## Danio rerio sult3st1 Sulfotransferase

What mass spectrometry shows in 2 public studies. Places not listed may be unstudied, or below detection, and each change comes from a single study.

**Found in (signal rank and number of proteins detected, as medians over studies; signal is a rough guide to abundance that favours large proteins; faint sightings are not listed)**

• liver: #950 of 5200 (1 study)

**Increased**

• day 14 (stationary phase) vs day 8 (exponential phase), in zebrafish PAC2 embryonic cell line cultured cells: 3.2x (n=4)
• day 28 (late stationary phase) vs day 4 (early exponential phase), in zebrafish PAC2 embryonic cell line cultured cells: 1.9x (n=3)